**Skeletal muscle lipids in Fads2 knockout versus wild-type mice (positive ion mode)**

Skeletal muscle from adult male C57BL/6J mice lacking Fads2 was compared with wild-type muscle by reversed-phase LC-MS/MS lipidomics in positive ion mode. Fads2 encodes the delta-6 fatty acid desaturase, which performs the first step in converting dietary linoleic acid (18:2) and alpha-linolenic acid (18:3) into longer polyunsaturated fatty acids such as arachidonic acid (20:4) and docosahexaenoic acid (22:6).

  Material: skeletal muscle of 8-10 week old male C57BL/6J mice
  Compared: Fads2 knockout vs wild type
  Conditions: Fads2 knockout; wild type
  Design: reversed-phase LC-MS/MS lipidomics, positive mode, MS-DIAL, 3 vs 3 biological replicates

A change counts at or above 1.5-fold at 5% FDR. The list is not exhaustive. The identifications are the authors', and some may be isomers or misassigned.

Of 616 compounds compared, 57 were higher and 50 lower in “Fads2 knockout” than in “wild type”.

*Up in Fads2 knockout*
  PI 38:2 [16x, q=0.0008]
  PI 38:1 [3.9x, q=0.003]
  PC 42:5 [3.8x, q=0.004]
  PE 46:11 [3.7x, q=0.0008]
  PS 44:8 [3.6x, q=0.006]
  PC 16:1_18:2 [3.1x, q=0.002]
  CAR 10:0 [2.8x, q=0.04]
  PE 16:1_18:2 [2.8x, q=0.004]
  PE P-18:1/22:5 [2.8x, q=0.01]
  PE 18:1_18:2 [2.7x, q=0.007]
  PE 16:0_18:2 [2.5x, q=0.004]
  PE 36:5 [2.5x, q=0.004]
  PI 36:2 [2.4x, q=0.004]
  PE 18:0_22:5 [2.3x, q=0.002]
  LPC 22:5 [2.3x, q=0.005]
  PC 37:2 [2.3x, q=0.01]
  PE P-16:0/20:5 [2.3x, q=0.006]
  PC 18:2_18:2 [2.3x, q=0.006]
  PC 18:2_22:5 [2.2x, q=0.007]
  PC 17:1_18:2 [2.2x, q=0.004]
  PS 18:0_22:5 [2.2x, q=0.004]
  PI 41:5 [2.1x, q=0.02]
  LPC 20:2 [2.1x, q=0.04]
  PC 18:1_22:5 [2.1x, q=0.008]
  PS 36:2 [2x, q=0.005]
  PE 18:0_18:2 [2x, q=0.005]
  PC 18:0_18:2 [2x, q=0.004]
  PC 15:0_18:2 [2x, q=0.01]
  PI 36:1 [2x, q=0.008]
  PI 40:5 [2x, q=0.004]
  PC 16:0_18:2 [1.9x, q=0.005]
  PC 14:0_18:2 [1.9x, q=0.009]
  PI 36:3 [1.9x, q=0.006]
  PC 35:2 [1.9x, q=0.006]
  PE 37:2 [1.9x, q=0.02]
  PC 18:1_18:2 [1.8x, q=0.02]
  LPC 20:5 [1.8x, q=0.05]
  PC 16:0_20:5 [1.8x, q=0.01]
  CL 36:4_36:4 [1.8x, q=0.04]
  PC 36:2 [1.8x, q=0.03]
  PE P-16:0/22:5 [1.8x, q=0.01]
  PS 40:5 [1.8x, q=0.02]
  PI 36:5 [1.8x, q=0.03]
  LPC 18:2 [1.8x, q=0.03]
  PC 34:5 [1.8x, q=0.02]
  TG 12:0_18:2_18:2 [1.7x, q=0.02]
  LPE 22:5 [1.7x, q=0.04]
  PE P-18:0/22:5 [1.7x, q=0.02]
  PI 34:2 [1.7x, q=0.02]
  PE 16:0_22:5 [1.7x, q=0.04]
  PC 14:0_16:1 [1.7x, q=0.01]
  PS 18:0_18:1 [1.6x, q=0.04]
  PC 18:0_22:5 [1.6x, q=0.02]
  PC 38:2 [1.6x, q=0.04]
  PC 30:1 [1.6x, q=0.05]
  PC 16:0_16:1 [1.6x, q=0.04]
  PC 16:0_22:5 [1.5x, q=0.04]

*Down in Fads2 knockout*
  CL 40:8_40:8 [8.4x, q=0.002]
  CE 20:4 [7.7x, q=0.002]
  PC 42:10 [5.9x, q=0.002]
  CE 22:4 [5.4x, q=0.03]
  CL 78:13 [5x, q=0.004]
  PE 44:10 [4.1x, q=0.001]
  PC 20:4_22:6 [4x, q=0.0008]
  PC 18:0_20:3 [3.9x, q=0.001]
  DG 16:0_20:4 [3.9x, q=0.001]
  PC 18:0_20:4 [3.5x, q=0.001]
  PE P-18:0/20:4 [3.5x, q=0.0008]
  PE 18:5_24:5 [3.4x, q=0.0008]
  PE 42:9 [3.3x, q=0.0008]
  PC 16:0_20:4 [3.2x, q=0.003]
  CL 38:4_40:8 [3.2x, q=0.008]
  DG 18:0_20:3 [3.1x, q=0.003]
  LPC 20:4 [3.1x, q=0.001]
  PC 38:4 [3x, q=0.005]
  TG 18:2_22:6_22:6 [2.9x, q=0.008]
  CAR 20:4 [2.8x, q=0.01]
  PC 40:4 [2.7x, q=0.005]
  PE P-16:0/20:4 [2.7x, q=0.002]
  PC 22:6_22:6 [2.7x, q=0.003]
  PE 38:4 [2.6x, q=0.003]
  PE P-16:0/22:4 [2.6x, q=0.008]
  PE 16:0_20:4 [2.5x, q=0.003]
  PS 18:0_20:4 [2.4x, q=0.003]
  PC 36:4 [2.4x, q=0.009]
  PC 37:4 [2.4x, q=0.003]
  PC 37:6 [2.2x, q=0.003]
  PS 44:10 [2.1x, q=0.02]
  TG 18:2_18:2_22:6 [2.1x, q=0.008]
  PE 18:0_20:4 [2.1x, q=0.005]
  PE 16:0_18:0 [2.1x, q=0.009]
  DG 18:0_20:4 [2.1x, q=0.01]
  PC 39:4 [2x, q=0.04]
  PC 16:0_20:3 [2x, q=0.004]
  TG 18:1_18:2_24:6 [2x, q=0.01]
  PC 35:4 [2x, q=0.01]
  PI 38:3 [1.9x, q=0.02]
  TG 18:1_18:3_22:6 [1.9x, q=0.04]
  CL 36:4_38:5 [1.8x, q=0.02]
  SM 35:1;O2 [1.7x, q=0.03]
  TG 18:1_20:1_22:6 [1.7x, q=0.04]
  DG 16:0_22:6 [1.7x, q=0.03]
  PI 34:0 [1.7x, q=0.04]
  PC 40:5 [1.6x, q=0.04]
  PC 15:0_16:0 [1.6x, q=0.03]
  CL 36:3_40:8 [1.6x, q=0.03]
  PC 18:0_22:6 [1.5x, q=0.04]

Many phospholipids carrying linoleate (18:2) rise in the knockout, while arachidonate (20:4) species such as PC 18:0_20:4, PC 16:0_20:4 and cholesteryl ester 20:4 fall. The sharp rise of PI 38:2 fits a build-up of elongated 20:2 when desaturation is blocked.